== Homo sapiens DOCK9 (Dedicator of cytokinesis protein 9) (entries 1 to 192 of 384) ==

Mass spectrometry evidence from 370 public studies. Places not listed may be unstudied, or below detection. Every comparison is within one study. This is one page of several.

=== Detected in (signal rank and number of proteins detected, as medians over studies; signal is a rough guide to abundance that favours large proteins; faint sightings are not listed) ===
* dermal microvascular endothelial cells; rank 140 of 6500 (1 study)
* D283 Med cells; rank 300 of 9600 (1 study)
* endothelial cells; rank 420 of 4300 (1 study)
* placenta barrier model; rank 640 of 7000 (1 study)
* SNU-C5 cells (Homo sapiens with Escherichia coli); rank 730 of 9100 (1 study)
* SNU-C5 cells; rank 740 of 8000 (1 study)
* white matter; rank 710 of 6900 (1 study)
* K029A cells; rank 720 of 6600 (1 study)
* LM2 cells; rank 770 of 7400 (1 study)
* trophectoderm-like cells; rank 900 of 8600 (1 study)
* dermal lymphatic endothelial cells; rank 700 of 4600 (1 study)
* organotypic epidermis; rank 840 of 6700 (1 study)
* liver sinusoidal endothelial cells; rank 860 of 6800 (1 study)
* prefrontal cortex; rank 1100 of 8500 (1 study)
* kidney tubular epithelial cells; rank 1200 of 9200 (1 study)
* aortic endothelial cells; rank 1000 of 6100 (2 studies, 490 to 1600)
* cultured breast cell line; rank 1100 of 6900 (1 study)
* cardiac endothelial cells; rank 1300 of 8400 (1 study)
* internal thoracic artery endothelial cells; rank 790 of 3000 (1 study)
* trophoblast stem cells; rank 1000 of 5200 (2 studies, 320 to 1800)
* Purkinje cells; rank 850 of 3400 (1 study)
* blood outgrowth endothelial cells; rank 1400 of 8300 (1 study)
* ABC-1 cells; rank 910 of 3300 (1 study)
* HFFF2 cells (Homo sapiens with Human betaherpesvirus 5); rank 1300 of 6800 (1 study)
* HUVEC; rank 1500 of 7500 (4 studies, 1100 to 2200)
* lung endothelial cells; rank 1600 of 8500 (1 study)
* fibroblasts (Homo sapiens with human cytomegalovirus); rank 1400 of 6600 (1 study)
* liver endothelial cells; rank 1600 of 8400 (1 study)
* brain endothelial cells; rank 1600 of 8500 (1 study)
* MDA-MB-468 cells; rank 1400 of 6200 (4 studies, 1100 to 1800)
* SW480 and SW620 cells; rank 1100 of 3700 (1 study)
* bronchial epithelial cells (Homo sapiens with Severe acute respiratory syndrome-related coronavirus); rank 1300 of 5400 (1 study)
* bone marrow stromal stem cells; rank 1100 of 3700 (1 study)
* bronchial epithelial cells (Homo sapiens with Severe acute respiratory syndrome coronavirus 2); rank 1400 of 5400 (1 study)
* SW1990 cells; rank 1600 of 7000 (1 study)
* giant cell tumor of bone cells; rank 1600 of 7000 (1 study)
* HPAC cells; rank 1500 of 6100 (1 study)
* nasal mucosa; rank 1200 of 4000 (1 study)
* bronchial epithelial cells; rank 1400 of 5500 (1 study)
* HFFF-TERT fibroblasts (Homo sapiens with Human betaherpesvirus 5); rank 1700 of 7800 (1 study)
* kidney endothelial cells; rank 1800 of 8500 (1 study)
* coronary artery endothelial cells; rank 1400 of 4800 (1 study)
* HaCaT cells (Homo sapiens with Human alphaherpesvirus 1); rank 1600 of 5800 (1 study)
* N/TERT-1 keratinocytes; rank 1800 of 6900 (1 study)
* SW480 cells; rank 1900 of 7400 (6 studies, 1300 to 3300)
* SU.86.86 cells; rank 2000 of 7900 (1 study)
* T24 cells; rank 2000 of 7700 (2 studies, 1100 to 2900)
* hCMEC/D3 cells; rank 1700 of 5500 (2 studies, 920 to 2400)
* low-grade serous ovarian cancer cells; rank 1300 of 3400 (1 study)
* naive T cells; rank 1700 of 5400 (1 study)
* endothelial colony forming cells; rank 2100 of 8300 (1 study)
* memory T cells; rank 1700 of 5500 (1 study)
* head and neck squamous cell carcinoma tumor; rank 2200 of 9200 (1 study)
* H441 cells; rank 2000 of 7700 (2 studies, 1700 to 2400)
* LS180 cells; rank 2400 of 11000 (1 study)
* kidney; rank 1900 of 6400 (1 study)
* BT-20 cells; rank 2200 of 8100 (1 study)
* colorectal cancer organoids; rank 2000 of 6300 (2 studies, 1700 to 2300)
* NB1 cells; rank 2300 of 8300 (2 studies, 1300 to 3300)
* pleura; rank 1900 of 5500 (1 study)
* AsPC-1 cells; rank 2100 of 6700 (1 study)
* brain microvascular endothelial cells; rank 1800 of 4900 (5 studies, 1200 to 2400)
* iPSC-derived endothelial cells; rank 2100 of 6700 (1 study)
* metastatic tumor; rank 1200 of 2100 (1 study)
* LPS141 cells; rank 2100 of 6600 (1 study)
* CD4+CCR6+ T cells; rank 1900 of 5000 (1 study)
* umbilical vein endothelial cells; rank 2000 of 5900 (3 studies, 1500 to 2700)
* luminal progenitor cells; rank 2000 of 5800 (1 study)
* lung microvascular endothelial cells; rank 1800 of 4600 (1 study)
* Caco-2 cells; rank 2200 of 6800 (3 studies, 960 to 2800)
* MDA-MB-231 cells; rank 2100 of 5800 (18 studies, middle half 1700 to 2500)
* cerebral cortex; rank 2000 of 5600 (3 studies, 1500 to 2700)
* perirhinal cortex; rank 1900 of 4900 (1 study)
* CA1 region of hippocampus; rank 2000 of 5300 (1 study)
* TT cells; rank 2500 of 8100 (1 study)
* LX-2 cells; rank 2400 of 7300 (2 studies, 2200 to 2600)
* HD-MB03 cells; rank 1800 of 4300 (2 studies, 890 to 2800)
* lung; rank 2100 of 5800 (3 studies, 1200 to 3000)
* embryoid bodies; rank 1900 of 4700 (1 study)
* low-grade serous ovarian carcinoma cell lines; rank 2100 of 5500 (1 study)
* thyroid gland; rank 1800 of 4100 (2 studies, 1700 to 1900)
* enteroids; rank 2300 of 6300 (1 study)
* HT-1080 cells; rank 2300 of 6200 (2 studies, 2200 to 2400)
* keratinocytes; rank 2000 of 4600 (2 studies, 1900 to 2000)
* COR-L24 cells; rank 2700 of 8500 (1 study)
* KM12L4a cells; rank 2200 of 5600 (1 study)
* thoracic aorta; rank 2400 of 6800 (1 study)
* cerebellum; rank 1700 of 3300 (1 study)
* 1321N1 cells; rank 3100 of 11000 (1 study)
* hippocampus; rank 2000 of 4700 (2 studies, 1900 to 2200)
* SK-BR-3 cells; rank 2200 of 5600 (1 study)
* Hs 766T cells; rank 1400 of 2100 (1 study)
* urothelial cells (Homo sapiens with BK polyomavirus); rank 2600 of 7500 (1 study)
* urine; rank 1400 of 2300 (1 study)
* soleus muscle; rank 2300 of 5800 (1 study)
* urothelial cells; rank 2600 of 7500 (1 study)
* heart; rank 2000 of 4400 (1 study)
* HaCaT cells; rank 2800 of 8400 (3 studies, 1600 to 4200)
* skin organoid epidermis; rank 2600 of 7100 (1 study)
* SK-MEL-28 cells; rank 3200 of 11000 (1 study)
* premotor cortex; rank 1900 of 3700 (1 study)
* cancer cell lines; rank 2500 of 6600 (1 study)
* PEO1 cells; rank 2500 of 6300 (1 study)
* esophageal epithelium; rank 1600 of 2500 (1 study)
* MFM223 and MDA-MB-231 cells; rank 2600 of 6900 (1 study)
* synovial membrane; rank 2700 of 7000 (1 study)
* skin; rank 2200 of 4800 (3 studies, 1400 to 3100)
* ARPE-19 cells; rank 3000 of 8300 (1 study)
* HFFF2 cells; rank 2700 of 6700 (1 study)
* entorhinal cortex; rank 2300 of 4800 (1 study)
* GP2d cells; rank 2600 of 6200 (1 study)
* substantia nigra; rank 2400 of 5200 (1 study)
* temporal cortex; rank 2300 of 4800 (2 studies, 2000 to 2600)
* honeycomb cyst airway; rank 2000 of 3500 (1 study)
* pancreatic stroma; rank 2500 of 5300 (1 study)
* skeletal muscle; rank 2400 of 5100 (1 study)
* KM12 cells; rank 2500 of 5500 (2 studies, 1500 to 3600)
* sperm; rank 2900 of 6800 (2 studies, 1900 to 3900)
* NCI-H660 cells; rank 3400 of 9500 (1 study)
* SNU-387 cells; rank 2800 of 6300 (2 studies, 2000 to 3600)
* Ramos cells; rank 2900 of 6600 (1 study)
* SCaBER cells; rank 2600 of 5400 (1 study)
* MDA-MB-231-LM2 cells; rank 2700 of 5600 (1 study)
* esophagus; rank 2800 of 5900 (2 studies, 1700 to 3800)
* kidney cortex; rank 2800 of 6200 (1 study)
* subcutaneous adipose tissue; rank 2300 of 3900 (1 study)
* 451Lu cells; rank 2300 of 4000 (1 study)
* pancreas; rank 2900 of 6200 (1 study)
* liver; rank 2800 of 6100 (3 studies, 1300 to 3900)
* A549-hACE2 cells; rank 3000 of 6700 (1 study)
* stratum corneum; rank 2200 of 3500 (1 study)
* colon goblet cells; rank 3100 of 6800 (1 study)
* OV231 cells; rank 3200 of 7200 (1 study)
* HT-29 cells; rank 3400 of 8300 (4 studies, 3200 to 4400)
* EGI-1 cells; rank 2900 of 5800 (1 study)
* craniopharyngioma; rank 2700 of 5300 (1 study)
* A549-hACE2 cells (Homo sapiens with Severe acute respiratory syndrome coronavirus 2); rank 3100 of 6700 (1 study)
* A549 cells (Homo sapiens with Influenza A virus); rank 3600 of 8800 (2 studies, 2600 to 4500)
* MCF10A cells; rank 3200 of 7200 (5 studies, 2500 to 4200)
* HFFF-TERT fibroblasts (Homo sapiens with human cytomegalovirus); rank 3300 of 7300 (1 study)
* SW1463 cells; rank 3600 of 8600 (1 study)
* NALM-6 cells; rank 3500 of 8100 (1 study)
* colon organoids; rank 2900 of 5400 (2 studies, 1800 to 4000)
* CD8+ CAR-T cells; rank 3200 of 6400 (1 study)
* PANC-1 cells; rank 3700 of 8400 (1 study)
* mesenchymal stem cells; rank 3300 of 6900 (2 studies, 3300 to 3400)
* medulloblastoma; rank 3700 of 8200 (1 study)
* tumor; rank 3200 of 6200 (1 study)
* NCI-H929 cells; rank 3700 of 8500 (1 study)
* RC-K8 cells; rank 3600 of 7800 (1 study)
* hTERT RPE-1 cells; rank 3600 of 7800 (2 studies, 2700 to 4400)
* limbal epithelial stem cells; rank 2600 of 4100 (1 study)
* medulloblastoma tumor; rank 3700 of 8300 (1 study)
* HCT116 cells; rank 3400 of 6700 (15 studies, middle half 3100 to 4100)
* OVCAR-3 cells; rank 3800 of 8700 (2 studies, 3200 to 4500)
* RCC4 cells; rank 3300 of 6300 (1 study)
* glioma stem cells; rank 3500 of 7000 (1 study)
* frontal cortex; rank 3000 of 5100 (2 studies, 2100 to 4000)
* patient-derived tumoroids; rank 3400 of 6600 (1 study)
* KYSE-270 cells; rank 3900 of 8300 (1 study)
* Calu-3 cells; rank 3700 of 7400 (2 studies, 2200 to 5200)
* exocrine pancreas parenchyma; rank 3300 of 5900 (1 study)
* pancreatic tumor; rank 3900 of 8200 (2 studies, 3500 to 4200)
* hippocampal graft (Homo sapiens with Mus musculus); rank 3700 of 7600 (1 study)
* lentoid bodies; rank 4000 of 8700 (1 study)
* A1847 cells; rank 2800 of 4400 (1 study)
* A549 cells; rank 3700 of 7300 (13 studies, middle half 2700 to 4100)
* temporal artery; rank 2800 of 4200 (1 study)
* BT-474 cells; rank 3200 of 5600 (3 studies, 2800 to 4500)
* Capan-2 cells; rank 3000 of 4900 (1 study)
* CD4+ T cells; rank 3800 of 7700 (2 studies, 2600 to 5000)
* DLD-1 cells; rank 4100 of 8900 (3 studies, 1600 to 5800)
* brainstem; rank 2800 of 4000 (1 study)
* left ventricle; rank 3500 of 6200 (3 studies, 3000 to 3800)
* myocardium; rank 3400 of 6000 (1 study)
* kidney tubulointerstitium; rank 3600 of 6800 (1 study)
* adrenal gland; rank 3700 of 6900 (2 studies, 3300 to 4000)
* Hs 578T cells; rank 3300 of 5600 (2 studies, 2900 to 3800)
* prostate cancer organoids; rank 3800 of 7100 (1 study)
* Ishikawa cells; rank 3700 of 6800 (1 study)
* DU145 cells; rank 3500 of 6000 (1 study)
* cancer-associated fibroblasts; rank 3700 of 6700 (2 studies, 3300 to 4200)
* induced pluripotent stem cells; rank 3900 of 7500 (4 studies, 3000 to 4600)
* ovarian tumor; rank 4100 of 8100 (2 studies, 3700 to 4500)
* iPSC-derived cardiac cells; rank 3800 of 6800 (1 study)
* T-ALL cells; rank 4000 of 7500 (1 study)
* lung tumor; rank 3500 of 5900 (2 studies, 2600 to 4500)
* renal proximal tubular epithelial cells (Homo sapiens with BK polyomavirus); rank 4000 of 7500 (1 study)
* fibroblasts; rank 4000 of 7300 (1 study)
* SUM159PT cells; rank 3700 of 6400 (3 studies, 2600 to 4500)
* bone marrow mesenchymal stem cells; rank 3900 of 7100 (1 study)
* OVCAR-8 cells; rank 3800 of 6600 (1 study)